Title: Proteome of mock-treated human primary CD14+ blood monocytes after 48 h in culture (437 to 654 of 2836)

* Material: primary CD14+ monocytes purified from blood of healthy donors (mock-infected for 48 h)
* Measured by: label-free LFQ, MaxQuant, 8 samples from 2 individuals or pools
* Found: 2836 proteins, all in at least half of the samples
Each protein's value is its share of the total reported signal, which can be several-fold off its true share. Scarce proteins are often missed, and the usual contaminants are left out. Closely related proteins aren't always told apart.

RAB5C (Ras-related protein Rab-5C): 0.039%; TRIM25 (E3 ubiquitin/ISG15 ligase TRIM25): 0.039%; TMEM43 (Transmembrane protein 43): 0.039%; COMT (Catechol O-methyltransferase): 0.039%; ARCN1 (Coatomer subunit delta): 0.039%; ANXA7 (Annexin A7): 0.039%; RPL21 (Large ribosomal subunit protein eL21): 0.038%; RPL27 (Large ribosomal subunit protein eL27): 0.038%; EEF1D (Elongation factor 1-delta): 0.038%; PYCARD (Apoptosis-associated speck-like protein containing a CARD): 0.038%; ELMO1 (Engulfment and cell motility protein 1): 0.038%.
EIF3L (Eukaryotic translation initiation factor 3 subunit L): 0.038%; RPL23 (Large ribosomal subunit protein uL14): 0.038%; ACOT9 (Acyl-coenzyme A thioesterase 9, mitochondrial): 0.038%; VAT1 (Synaptic vesicle membrane protein VAT-1 homolog): 0.038%; FBP1 (Fructose-1,6-bisphosphatase 1): 0.038%; OSTF1 (Osteoclast-stimulating factor 1): 0.037%; B2M (Beta-2-microglobulin): 0.037%; ATP6V1C1 (V-type proton ATPase subunit C 1): 0.037%; RPL6 (Large ribosomal subunit protein eL6): 0.037%; XPO1 (Exportin-1): 0.037%; ECHS1 (Enoyl-CoA hydratase, mitochondrial): 0.036%.
GUSB (Beta-glucuronidase): 0.036%; SLC3A2 (Amino acid transporter heavy chain SLC3A2): 0.036%; RAB32 (Ras-related protein Rab-32): 0.036%; HSPE1 (10 kDa heat shock protein, mitochondrial): 0.036%; HMGB1/HMGB1P1 (High mobility group protein B1): 0.036%; GSR (Glutathione reductase, mitochondrial): 0.036%; BLVRA (Biliverdin reductase A): 0.036%; CPVL (Probable serine carboxypeptidase CPVL): 0.036%; MATR3 (Matrin-3): 0.036%; LMAN1 (Protein ERGIC-53): 0.036%; PSMD12 (26S proteasome non-ATPase regulatory subunit 12): 0.036%.
RPL13A (Large ribosomal subunit protein uL13): 0.036%; PRDX5 (Peroxiredoxin-5, mitochondrial): 0.036%; RPL13 (Large ribosomal subunit protein eL13): 0.036%; ATP6V1H (V-type proton ATPase subunit H): 0.035%; HNRNPUL2 (Heterogeneous nuclear ribonucleoprotein U-like protein 2): 0.035%; MYL12A/MYL12B/MYL9 (Myosin regulatory light chain 12A): 0.035%; DYSF (Dysferlin): 0.035%; GIMAP4 (GTPase IMAP family member 4): 0.035%; HK2 (Hexokinase-2): 0.035%; RAB27A (Ras-related protein Rab-27A): 0.035%; DDX39B (Spliceosome RNA helicase DDX39B): 0.035%.
OAS2 (2'-5'-oligoadenylate synthase 2): 0.035%; SERPINB6 (Serpin B6): 0.035%; FGR (Tyrosine-protein kinase Fgr): 0.035%; TPM3 (Tropomyosin alpha-3 chain): 0.034%; TMPO (Lamina-associated polypeptide 2, isoforms beta/gamma): 0.034%; DEK (Protein DEK): 0.034%; SNX27 (Sorting nexin-27): 0.034%; NDRG1 (Protein NDRG1): 0.034%; PPA2 (Inorganic pyrophosphatase 2, mitochondrial): 0.034%; PGM1 (Phosphoglucomutase-1): 0.034%; LSP1 (Lymphocyte-specific protein 1): 0.034%.
SEC22B (Vesicle-trafficking protein SEC22b): 0.034%; SUCLG2 (Succinate--CoA ligase [GDP-forming] subunit beta, mitochondrial): 0.034%; STOM (Stomatin): 0.033%; HADH (Hydroxyacyl-coenzyme A dehydrogenase, mitochondrial): 0.033%; CD44 (CD44 antigen): 0.033%; THEMIS2 (Protein THEMIS2): 0.033%; CPPED1 (Serine/threonine-protein phosphatase CPPED1): 0.033%; ATP6V1E1 (V-type proton ATPase subunit E 1): 0.033%; GRHPR (Glyoxylate reductase/hydroxypyruvate reductase): 0.033%; PGLS (6-phosphogluconolactonase): 0.033%; MBOAT7 (Membrane-bound acylglycerophosphatidylinositol O-acyltransferase MBOAT7): 0.033%.
SERPINA1 (Alpha-1-antitrypsin): 0.033%; STAT3 (Signal transducer and activator of transcription 3): 0.032%; TXNDC5 (Thioredoxin domain-containing protein 5): 0.032%; RBM14 (RNA-binding protein 14): 0.032%; RPL28 (Large ribosomal subunit protein eL28): 0.032%; PSMD1 (26S proteasome non-ATPase regulatory subunit 1): 0.032%; MOGS (Mannosyl-oligosaccharide glucosidase): 0.032%; NCKAP1L (Nck-associated protein 1-like): 0.032%; SPCS2 (Signal peptidase complex subunit 2): 0.032%; UBE2N/UBE2NL (Ubiquitin-conjugating enzyme E2 N): 0.032%; QARS1 (Glutamine--tRNA ligase): 0.031%.
GGH (Gamma-glutamyl hydrolase): 0.031%; RPL30 (Large ribosomal subunit protein eL30): 0.031%; OTUB1 (Ubiquitin thioesterase OTUB1): 0.031%; ERAP1 (Endoplasmic reticulum aminopeptidase 1): 0.031%; RPS6KA3 (Ribosomal protein S6 kinase alpha-3): 0.031%; RPL17 (Large ribosomal subunit protein uL22): 0.031%; PDXK (Pyridoxal kinase): 0.031%; RPL26/RPL26L1 (Large ribosomal subunit protein uL24): 0.031%; ZYX (Zyxin): 0.031%; ETHE1 (Persulfide dioxygenase ETHE1, mitochondrial): 0.031%; TMX1 (Thioredoxin-related transmembrane protein 1): 0.031%.
RARS1 (Arginine--tRNA ligase, cytoplasmic): 0.031%; ARHGEF1 (Rho guanine nucleotide exchange factor 1): 0.031%; ARF4 (ADP-ribosylation factor 4): 0.031%; UGP2 (UTP--glucose-1-phosphate uridylyltransferase): 0.031%; EIF3B (Eukaryotic translation initiation factor 3 subunit B): 0.03%; FMNL1 (Formin-like protein 1): 0.03%; EHD4 (EH domain-containing protein 4): 0.03%; HNRNPUL1 (Heterogeneous nuclear ribonucleoprotein U-like protein 1): 0.03%; PSMA4 (Proteasome subunit alpha type-4): 0.03%; NDUFS2 (NADH dehydrogenase [ubiquinone] iron-sulfur protein 2, mitochondrial): 0.03%; TMT1A (Thiol S-methyltransferase TMT1A): 0.03%.
ESD (S-formylglutathione hydrolase): 0.03%; PSAP (Prosaposin): 0.03%; SSR4 (Translocon-associated protein subunit delta): 0.03%; RPS23 (Small ribosomal subunit protein uS12): 0.03%; SERPINB8 (Serpin B8): 0.03%; RNF213 (E3 ubiquitin-protein ligase RNF213): 0.03%; GART (Trifunctional purine biosynthetic protein adenosine-3): 0.03%; RAB8A (Ras-related protein Rab-8A): 0.03%; CYP27A1 (Sterol 26-hydroxylase, mitochondrial): 0.03%; CAPNS1 (Calpain small subunit 1): 0.029%; RBMX/RBMXL1 (RNA-binding motif protein, X chromosome): 0.029%.
DDX39A (ATP-dependent RNA helicase DDX39A): 0.029%; TAPBP (Tapasin): 0.029%; AIFM1 (Apoptosis-inducing factor 1, mitochondrial): 0.029%; PYGL (Glycogen phosphorylase, liver form): 0.029%; ANP32E (Acidic leucine-rich nuclear phosphoprotein 32 family member E): 0.029%; MGST1 (Microsomal glutathione S-transferase 1): 0.029%; HNRNPH3 (Heterogeneous nuclear ribonucleoprotein H3): 0.029%; VPS52 (Vacuolar protein sorting-associated protein 52 homolog): 0.029%; TNFAIP2 (Tumor necrosis factor alpha-induced protein 2): 0.029%; PSMC4 (26S proteasome regulatory subunit 6B): 0.029%; PSMB1 (Proteasome subunit beta type-1): 0.029%.
PCK2 (Phosphoenolpyruvate carboxykinase [GTP], mitochondrial): 0.029%; EHD1 (EH domain-containing protein 1): 0.029%; PSMC6 (26S proteasome regulatory subunit 10B): 0.029%; RPS5 (Small ribosomal subunit protein uS7): 0.029%; YARS1 (Tyrosine--tRNA ligase, cytoplasmic): 0.029%; IDH3A (Isocitrate dehydrogenase [NAD] subunit alpha, mitochondrial): 0.029%; AGPS (Alkyldihydroxyacetonephosphate synthase, peroxisomal): 0.029%; ADA2 (Adenosine deaminase 2): 0.029%; SFXN3 (Sideroflexin-3): 0.029%; ADH5 (Alcohol dehydrogenase class-3): 0.029%; PSMA5 (Proteasome subunit alpha type-5): 0.028%.
SEPTIN9 (Septin-9): 0.028%; TXN (Thioredoxin): 0.028%; PADI4 (Protein-arginine deiminase type-4): 0.028%; FLII (Protein flightless-1 homolog): 0.028%; FBL (rRNA 2'-O-methyltransferase fibrillarin): 0.028%; SNRPN/SNRPB (Small nuclear ribonucleoprotein-associated protein N): 0.028%; POR (NADPH--cytochrome P450 reductase): 0.028%; LMF2 (Lipase maturation factor 2): 0.028%; LAMP1 (Lysosome-associated membrane glycoprotein 1): 0.028%; NDUFA10 (NADH dehydrogenase [ubiquinone] 1 alpha subcomplex subunit 10, mitochondrial): 0.028%; COX5B (Cytochrome c oxidase subunit 5B, mitochondrial): 0.028%.
RPL24 (Large ribosomal subunit protein eL24): 0.028%; FLOT1 (Flotillin-1): 0.028%; TUBB8 (Tubulin beta-8 chain): 0.028%; SF3B1 (Splicing factor 3B subunit 1): 0.028%; CSE1L (Exportin-2): 0.028%; VAV1 (Proto-oncogene vav): 0.028%; PRDX4 (Peroxiredoxin-4): 0.028%; LRPPRC (Leucine-rich PPR motif-containing protein, mitochondrial): 0.027%; ANP32B (Acidic leucine-rich nuclear phosphoprotein 32 family member B): 0.027%; SEC11A (Signal peptidase complex catalytic subunit SEC11A): 0.027%; NME2/NME2P1 (Nucleoside diphosphate kinase B): 0.027%.
HNRNPH1 (Heterogeneous nuclear ribonucleoprotein H): 0.027%; FLOT2 (Flotillin-2): 0.027%; ANP32A (Acidic leucine-rich nuclear phosphoprotein 32 family member A): 0.027%; EFTUD2 (116 kDa U5 small nuclear ribonucleoprotein component): 0.027%; VCL (Vinculin): 0.027%; PSMC3 (26S proteasome regulatory subunit 6A): 0.027%; PSMA3 (Proteasome subunit alpha type-3): 0.027%; TUBA4A (Tubulin alpha-4A chain): 0.027%; PSMC5 (26S proteasome regulatory subunit 8): 0.027%; KARS1 (Lysine--tRNA ligase): 0.027%; RPL22 (Large ribosomal subunit protein eL22): 0.027%.
TMEM33 (Transmembrane protein 33): 0.027%; VPS26A (Vacuolar protein sorting-associated protein 26A): 0.027%; TARDBP (TAR DNA-binding protein 43): 0.027%; BST1 (ADP-ribosyl cyclase/cyclic ADP-ribose hydrolase 2): 0.027%; PSMB2 (Proteasome subunit beta type-2): 0.027%; STIP1 (Stress-induced-phosphoprotein 1): 0.027%; EIF3E (Eukaryotic translation initiation factor 3 subunit E): 0.027%; ERLIN2 (Erlin-2): 0.027%; ATP2A2 (Sarcoplasmic/endoplasmic reticulum calcium ATPase 2): 0.027%; SLC25A20 (Mitochondrial carnitine/acylcarnitine carrier protein): 0.027%; H2AC20/H2AC18 (Histone H2A type 2-C): 0.027%.
NAPRT (Nicotinate phosphoribosyltransferase): 0.026%; ELAVL1 (ELAV-like protein 1): 0.026%; NPC2 (NPC intracellular cholesterol transporter 2): 0.026%; S100A11 (Protein S100-A11): 0.026%; AP2M1 (AP-2 complex subunit mu): 0.026%; NUP42 (Nucleoporin NUP42): 0.026%; FARSB (Phenylalanine--tRNA ligase beta subunit): 0.026%; DNM2 (Dynamin-2): 0.026%; SLC2A3/SLC2A14 (Solute carrier family 2, facilitated glucose transporter member 3): 0.026%; DDX5 (Probable ATP-dependent RNA helicase DDX5): 0.026%; VPS29 (Vacuolar protein sorting-associated protein 29): 0.026%.
COX5A (Cytochrome c oxidase subunit 5A, mitochondrial): 0.026%; OTULINL (Inactive ubiquitin thioesterase OTULINL): 0.026%; SRSF3 (Serine/arginine-rich splicing factor 3): 0.026%; NDUFA9 (NADH dehydrogenase [ubiquinone] 1 alpha subcomplex subunit 9, mitochondrial): 0.026%; NARS1 (Asparagine--tRNA ligase, cytoplasmic): 0.026%; MLEC (Malectin): 0.026%; CAPZA2 (F-actin-capping protein subunit alpha-2): 0.026%; NAPA (Alpha-soluble NSF attachment protein): 0.026%; SIRPA/SIRPB1 (Tyrosine-protein phosphatase non-receptor type substrate 1): 0.026%; CPNE1 (Copine-1): 0.026%; EPRS1 (Bifunctional glutamate/proline--tRNA ligase): 0.026%.
RPS17 (Small ribosomal subunit protein eS17): 0.026%; HMGB2 (High mobility group protein B2): 0.026%; PICALM (Phosphatidylinositol-binding clathrin assembly protein): 0.026%; YWHAQ (14-3-3 protein theta): 0.026%; FUCA1 (Tissue alpha-L-fucosidase): 0.026%; SEPTIN2 (Septin-2): 0.025%; SULT1A4/SULT1A3 (Sulfotransferase 1A4): 0.025%; NUP210 (Nuclear pore membrane glycoprotein 210): 0.025%; MAPRE1 (Microtubule-associated protein RP/EB family member 1): 0.025%; DNM1L (Dynamin-1-like protein): 0.025%; SEPTIN7 (Septin-7): 0.025%.
KHSRP (Far upstream element-binding protein 2): 0.025%; RPL23A (Large ribosomal subunit protein uL23): 0.025%; ARL6IP5 (PRA1 family protein 3): 0.025%; PDHA1 (Pyruvate dehydrogenase E1 component subunit alpha, somatic form, mitochondrial): 0.025%; SUCLA2 (Succinate--CoA ligase [ADP-forming] subunit beta, mitochondrial): 0.025%; SGTA (Small glutamine-rich tetratricopeptide repeat-containing protein alpha): 0.025%; ARRB2 (Beta-arrestin-2): 0.025%; IVD (Isovaleryl-CoA dehydrogenase, mitochondrial): 0.025%; RPA1 (Replication protein A 70 kDa DNA-binding subunit): 0.025%.